Thioredoxin (trx) in Pseudomonas putida

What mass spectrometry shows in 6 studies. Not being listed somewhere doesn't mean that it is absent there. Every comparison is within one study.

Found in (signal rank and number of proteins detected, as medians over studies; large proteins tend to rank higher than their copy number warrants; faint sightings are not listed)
cultured cells [no. 830 of 2600 (5 studies, 440 to 1300)]

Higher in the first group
Pseudomonas putida KT2440 cells in early exponential growth; 0.2 mM NaF vs no NaF in crcB deletion: 1.8-fold (n=3)

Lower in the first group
membrane-enriched fraction of cultured Pseudomonas putida BIRD-1 ΔaepXVW mutant cells; 2-aminoethylphosphonate as sole phosphorus source vs low phosphate: 1.6-fold (n=3)
Pseudomonas putida KT2440 CRISPRi strains engineered for isoprenol production; CRISPRi PP_0368+PP_0528+PP_0812 vs control strain: 2.1-fold (n=3)